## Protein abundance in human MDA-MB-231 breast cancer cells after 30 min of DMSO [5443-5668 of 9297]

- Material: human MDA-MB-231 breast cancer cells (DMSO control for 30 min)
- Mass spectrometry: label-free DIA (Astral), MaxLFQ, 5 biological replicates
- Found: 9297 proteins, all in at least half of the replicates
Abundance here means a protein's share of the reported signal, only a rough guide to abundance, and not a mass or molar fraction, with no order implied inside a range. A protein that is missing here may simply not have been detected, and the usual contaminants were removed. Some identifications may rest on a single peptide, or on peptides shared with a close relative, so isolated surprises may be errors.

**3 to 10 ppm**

| gene name | protein name |
| --- | --- |
| ABCC4 | ATP-binding cassette sub-family C member 4 |
| ABHD6 | Monoacylglycerol lipase ABHD6 |
| ACOT4 | Peroxisomal succinyl-coenzyme A thioesterase |
| ACSF3 | Malonate--CoA ligase ACSF3, mitochondrial |
| ACSS3 | Acyl-CoA synthetase short-chain family member 3, mitochondrial |
| ADGRF5 | Adhesion G protein-coupled receptor F5 |
| AKTIP | AKT-interacting protein |
| ALDH1L1 | Cytosolic 10-formyltetrahydrofolate dehydrogenase |
| ALKBH4 | Alpha-ketoglutarate-dependent dioxygenase alkB homolog 4 |
| ANK2 | Ankyrin-2 |
| ANKZF1 | tRNA endonuclease ANKZF1 |
| ANTXR1 | Anthrax toxin receptor 1 |
| AP3M2 | AP-3 complex subunit mu-2 |
| AP5S1 | AP-5 complex subunit sigma-1 |
| AP5Z1 | AP-5 complex subunit zeta-1 |
| APOL3 | Apolipoprotein L3 |
| AREG | Amphiregulin |
| ARL2BP | ADP-ribosylation factor-like protein 2-binding protein |
| ARMC8 | Armadillo repeat-containing protein 8 |
| AS3MT | Arsenite methyltransferase |
| ASPM | Abnormal spindle-like microcephaly-associated protein |
| ATL1 | Atlastin-1 |
| ATPAF1 | ATP synthase mitochondrial F1 complex assembly factor 1 |
| BLM | RecQ-like DNA helicase BLM |
| BLOC1S3 | Biogenesis of lysosome-related organelles complex 1 subunit 3 |
| BLOC1S4 | Biogenesis of lysosome-related organelles complex 1 subunit 4 |
| BNIP2 | BCL2/adenovirus E1B 19 kDa protein-interacting protein 2 |
| BRCA1 | Breast cancer type 1 susceptibility protein |
| BUD23 | 18S rRNA (guanine-N(7))-methyltransferase |
| C2CD5 | C2 domain-containing protein 5 |
| CAB39L | Calcium-binding protein 39-like |
| CBLL1 | E3 ubiquitin-protein ligase Hakai |
| CBR4 | 3-oxoacyl-[acyl-carrier-protein] reductase |
| CCDC59 | Thyroid transcription factor 1-associated protein 26 |
| CDK11B | Cyclin-dependent kinase 11B |
| CDK16 | Cyclin-dependent kinase 16 |
| CDK17 | Cyclin-dependent kinase 17 |
| CDK5RAP1 | Mitochondrial tRNA methylthiotransferase CDK5RAP1 |
| CEMIP2 | Cell surface hyaluronidase CEMIP2 |
| CEP131 | Centrosomal protein of 131 kDa |
| CHAF1A | Chromatin assembly factor 1 subunit A |
| CHM | Rab proteins geranylgeranyltransferase component A 1 |
| CIZ1 | Cip1-interacting zinc finger protein |
| CNOT10 | CCR4-NOT transcription complex subunit 10 |
| CNOT6 | CCR4-NOT transcription complex subunit 6 |
| COA1 | Cytochrome c oxidase assembly factor 1 homolog |
| COIL | Coilin |
| COLGALT2 | Procollagen galactosyltransferase 2 |
| CYTH3 | Cytohesin-3 |
| DALRD3 | DALR anticodon-binding domain-containing protein 3 |
| DCAF6 | DDB1- and CUL4-associated factor 6 |
| DCAKD | Dephospho-CoA kinase domain-containing protein |
| DDA1 | DET1- and DDB1-associated protein 1 |
| DDX19B | ATP-dependent RNA helicase DDX19B |
| DENND6A | Protein DENND6A |
| DKK1 | Dickkopf-related protein 1 |
| DUSP4 | Dual specificity protein phosphatase 4 |
| EDEM1 | ER degradation-enhancing alpha-mannosidase-like protein 1 |
| EDEM3 | ER degradation-enhancing alpha-mannosidase-like protein 3 |
| EEFSEC | Selenocysteine-specific elongation factor |
| ERBB2 | Receptor tyrosine-protein kinase erbB-2 |
| ERCC4 | DNA repair endonuclease XPF |
| EXT2 | Exostosin-2 |
| F8A1 | 40-kDa huntingtin-associated protein |
| FAM111B | Serine protease FAM111B |
| FAM83G | Protein FAM83G |
| FAM8A1 | Protein FAM8A1 |
| FBP2 | Fructose-1,6-bisphosphatase isozyme 2 |
| FBXO21 | F-box only protein 21 |
| FBXO44 | F-box only protein 44 |
| FCF1 | rRNA-processing protein FCF1 homolog |
| FOXK2 | Forkhead box protein K2 |
| GAB2 | GRB2-associated-binding protein 2 |
| GABARAP | Gamma-aminobutyric acid receptor-associated protein |
| GAN | Gigaxonin |
| GEMIN8 | Gem-associated protein 8 |
| GLT8D1 | Glycosyltransferase 8 domain-containing protein 1 |
| GMEB1 | Glucocorticoid modulatory element-binding protein 1 |
| GMNN | Geminin |
| GPAT4 | Glycerol-3-phosphate acyltransferase 4 |
| GPN3 | GPN-loop GTPase 3 |
| GPR89A/GPR89B | Golgi pH regulator A |
| GPS2 | G protein pathway suppressor 2 |
| GPSM1 | G-protein-signaling modulator 1 |
| HERC5 | E3 ISG15--protein ligase HERC5 |
| HPS3 | BLOC-2 complex member HPS3 |
| HUS1 | Checkpoint protein HUS1 |
| IFT172 | Intraflagellar transport protein 172 homolog |
| IFT46 | Intraflagellar transport protein 46 homolog |
| IMPA2 | Inositol monophosphatase 2 |
| INPP5F | Phosphatidylinositide phosphatase SAC2 |
| INPP5K | Inositol polyphosphate 5-phosphatase K |
| INTS6 | Integrator complex subunit 6 |
| ITPR2 | Inositol 1,4,5-trisphosphate-gated calcium channel ITPR2 |
| ITPRIP | Inositol 1,4,5-trisphosphate receptor-interacting protein |
| KAT6A | Histone acetyltransferase KAT6A |
| KDM5C | Lysine-specific demethylase 5C |
| KNL1 | Outer kinetochore KNL1 complex subunit KNL1 |
| LARP1B | La-related protein 1B |
| LATS1 | Serine/threonine-protein kinase LATS1 |
| LGALSL | Galectin-related protein |
| LPIN3 | Phosphatidate phosphatase LPIN3 |
| LRCH4 | Leucine-rich repeat and calponin homology domain-containing protein 4 |
| LRIF1 | Ligand-dependent nuclear receptor-interacting factor 1 |
| LRRC20 | Leucine-rich repeat-containing protein 20 |
| LRRC57 | Leucine-rich repeat-containing protein 57 |
| MAMLD1 | Mastermind-like domain-containing protein 1 |
| MAPK9 | Mitogen-activated protein kinase 9 |
| MED12 | Mediator of RNA polymerase II transcription subunit 12 |
| MLST8 | Target of rapamycin complex subunit LST8 |
| MOB2 | MOB kinase activator 2 |
| MPV17 | Mitochondrial inner membrane protein Mpv17 |
| MRPL34 | Large ribosomal subunit protein bL34m |
| MRTFB | Myocardin-related transcription factor B |
| MTAP | S-methyl-5'-thioadenosine phosphorylase |
| MTMR14 | Phosphatidylinositol-3,5-bisphosphate 3-phosphatase MTMR14 |
| MTSS2 | Protein MTSS 2 |
| MUL1 | Mitochondrial ubiquitin ligase activator of NFKB 1 |
| MYO5A | Unconventional myosin-Va |
| MZT1 | Mitotic-spindle organizing protein 1 |
| NARS2 | Asparaginyl-tRNA synthetase |
| NAXD | ATP-dependent (S)-NAD(P)H-hydrate dehydratase |
| NDFIP2 | NEDD4 family-interacting protein 2 |
| NFAT5 | Nuclear factor of activated T-cells 5 |
| NFATC2IP | NFATC2-interacting protein |
| NFXL1 | NF-X1-type zinc finger protein NFXL1 |
| NFYC | Nuclear transcription factor Y subunit gamma |
| NSMCE2 | E3 SUMO-protein ligase NSE2 |
| NUDT16L1 | Tudor-interacting repair regulator protein |
| NVL | Nuclear valosin-containing protein-like |
| OAS2 | 2'-5'-oligoadenylate synthase 2 |
| ODF2 | Outer dense fiber protein 2 |
| OIP5 | Protein Mis18-beta |
| OPHN1 | Oligophrenin-1 |
| ORAI1 | Calcium release-activated calcium channel protein 1 |
| OSTM1 | Osteopetrosis-associated transmembrane protein 1 |
| PAK1IP1 | p21-activated protein kinase-interacting protein 1 |
| PARP2 | Poly [ADP-ribose] polymerase 2 |
| PCF11 | Pre-mRNA cleavage complex 2 protein Pcf11 |
| PECR | Peroxisomal trans-2-enoyl-CoA reductase |
| PHRF1 | PHD and RING finger domain-containing protein 1 |
| PIP5K1C | Phosphatidylinositol 4-phosphate 5-kinase type-1 gamma |
| PLK1 | Serine/threonine-protein kinase PLK1 |
| PLPP3 | Phospholipid phosphatase 3 |
| PMEPA1 | Protein TMEPAI |
| PMM1 | Phosphomannomutase 1 |
| POLR3F | DNA-directed RNA polymerase III subunit RPC6 |
| POLR3K | DNA-directed RNA polymerase III subunit RPC10 |
| POLRMT | DNA-directed RNA polymerase, mitochondrial |
| PPP2R3A | Serine/threonine-protein phosphatase 2A regulatory subunit B'' subunit alpha |
| PPP2R5A | Serine/threonine-protein phosphatase 2A 56 kDa regulatory subunit alpha isoform |
| PRKD2 | Serine/threonine-protein kinase D2 |
| PRMT7 | Protein arginine N-methyltransferase 7 |
| PROCR | Endothelial protein C receptor |
| PRR11 | Proline-rich protein 11 |
| PTS | 6-pyruvoyl tetrahydrobiopterin synthase |
| RAD1 | Cell cycle checkpoint protein RAD1 |
| RAPGEF6 | Rap guanine nucleotide exchange factor 6 |
| RCSD1 | CapZ-interacting protein |
| RDH13 | Retinol dehydrogenase 13 |
| RIOK2 | Serine/threonine-protein kinase RIO2 |
| ROR1 | Inactive tyrosine-protein kinase transmembrane receptor ROR1 |
| RPIA | Ribose-5-phosphate isomerase |
| RTL8B | Retrotransposon Gag-like protein 8B |
| SAP130 | Histone deacetylase complex subunit SAP130 |
| SETD2 | Histone-lysine N-methyltransferase SETD2 |
| SIN3B | Paired amphipathic helix protein Sin3b |
| SLC1A4 | Neutral amino acid transporter A |
| SLC25A40 | Mitochondrial glutathione transporter SLC25A40 |
| SLC41A3 | Solute carrier family 41 member 3 |
| SLC52A2 | Solute carrier family 52, riboflavin transporter, member 2 |
| SLC67A1 | Solute carrier family 67 member A1 |
| SLMAP | Sarcolemmal membrane-associated protein |
| SMTN | Smoothelin |
| SPIRE1 | Protein spire homolog 1 |
| SRSF8 | Serine/arginine-rich splicing factor 8 |
| SSBP4 | Single-stranded DNA-binding protein 4 |
| SSH1 | Protein phosphatase Slingshot homolog 1 |
| STARD4 | StAR-related lipid transfer protein 4 |
| SYNRG | Synergin gamma |
| TAF5 | Transcription initiation factor TFIID subunit 5 |
| TBP | TATA-box-binding protein |
| TCP11L1 | T-complex protein 11-like protein 1 |
| TCP11L2 | T-complex protein 11-like protein 2 |
| TDRKH | Tudor and KH domain-containing protein |
| TIA1 | Cytotoxic granule associated RNA binding protein TIA1 |
| TIMM21 | Mitochondrial import inner membrane translocase subunit Tim21 |
| TIPIN | TIMELESS-interacting protein |
| TMCC3 | Transmembrane and coiled-coil domain protein 3 |
| TMEM131 | Transmembrane protein 131 |
| TMEM161B | Transmembrane protein 161B |
| TMEM181 | Transmembrane protein 181 |
| TMEM19 | Transmembrane protein 19 |
| TMEM223 | Transmembrane protein 223 |
| TMOD2 | Tropomodulin-2 |
| TMPPE | Transmembrane protein with metallophosphoesterase domain |
| TP53I3 | Quinone oxidoreductase PIG3 |
| TTC39C | Tetratricopeptide repeat protein 39C |
| TTI1 | TELO2-interacting protein 1 homolog |
| TTPAL | Alpha-tocopherol transfer protein-like |
| UBALD1 | UBA-like domain-containing protein 1 |
| UBAP1 | Ubiquitin-associated protein 1 |
| UBE2F | NEDD8-conjugating enzyme UBE2F |
| UBTD1 | Ubiquitin domain-containing protein 1 |
| UIMC1 | BRCA1-A complex subunit RAP80 |
| UNC119B | Protein unc-119 homolog B |
| UPF3A | Regulator of nonsense transcripts 3A |
| UPRT | Uracil phosphoribosyltransferase homolog |
| UQCR11 | Cytochrome b-c1 complex subunit 10 |
| USF1 | Upstream stimulatory factor 1 |
| USP36 | Ubiquitin carboxyl-terminal hydrolase 36 |
| USP40 | Ubiquitin carboxyl-terminal hydrolase 40 |
| VANGL1 | Vang-like protein 1 |
| VEZF1 | Vascular endothelial zinc finger 1 |
| WDR59 | GATOR2 complex protein WDR59 |
| WRAP53 | Telomerase Cajal body protein 1 |
| XXYLT1 | Xyloside xylosyltransferase 1 |
| YAE1 | Protein YAE1 homolog |
| ZDHHC20 | Palmitoyltransferase ZDHHC20 |
| ZER1 | Protein zer-1 homolog |
| ZFYVE26 | Zinc finger FYVE domain-containing protein 26 |
| ZMYND11 | Zinc finger MYND domain-containing protein 11 |
| ZNF24 | Zinc finger protein 24 |
| ZNF330 | Zinc finger protein 330 |
| ZNG1B | Zinc-regulated GTPase metalloprotein activator 1B |
| ZNHIT6 | Box C/D snoRNA protein 1 |